AIMP1, Aminoacyl tRNA synthetase complex interacting multifunctional protein 1 in Gallus gallus

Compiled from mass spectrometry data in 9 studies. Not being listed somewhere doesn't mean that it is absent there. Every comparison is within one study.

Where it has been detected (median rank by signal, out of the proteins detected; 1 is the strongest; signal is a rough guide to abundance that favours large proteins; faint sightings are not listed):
• chondrogenic micromass culture | rank 310 of 5900 (1 study)
• midbrain | rank 330 of 5800 (1 study)
• DT40 cells | rank 400 of 5100 (2 studies, 210 to 590)
• bursa of Fabricius (Gallus gallus with Reticuloendotheliosis virus) | rank 490 of 5600 (1 study)
• embryonic fibroblasts | rank 440 of 2300 (1 study)
• brain | rank 760 of 6300 (1 study)
• liver | rank 930 of 3300 (2 studies, 850 to 1000)
• skeletal muscle | rank 530 of 1000 (1 study)